Adenosine deaminase 2 (ADA2) in Sus scrofa [P58780]

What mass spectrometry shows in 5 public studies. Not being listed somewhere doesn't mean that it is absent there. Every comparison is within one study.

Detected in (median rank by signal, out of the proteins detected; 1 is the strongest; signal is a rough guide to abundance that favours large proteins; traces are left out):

  cerebrospinal fluid [no. 470 of 740 (1 study)]
  airway leukocytes [no. 1600 of 2400 (1 study)]
  liver [no. 2500 of 5600 (1 study)]
  caudate nucleus [no. 2600 of 5100 (1 study)]
  lung [no. 3000 of 4600 (1 study)]
  lung [no. 3600 of 6100 (1 study)]